AKR7L – Aldo-keto reductase family 7 like (gene/pseudogene), Chlorocebus sabaeus [A0A0D9S8E1]

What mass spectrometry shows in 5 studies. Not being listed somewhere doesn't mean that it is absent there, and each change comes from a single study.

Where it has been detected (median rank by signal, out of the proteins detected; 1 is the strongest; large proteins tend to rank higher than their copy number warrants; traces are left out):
Vero E6 cells (Chlorocebus sabaeus with Severe acute respiratory syndrome coronavirus 2) | #1300 of 4300 (4 studies, 640 to 2200)
Vero E6 cells | #1700 of 5100 (2 studies, 940 to 2400)
COS-7 cells | #3600 of 7900 (1 study)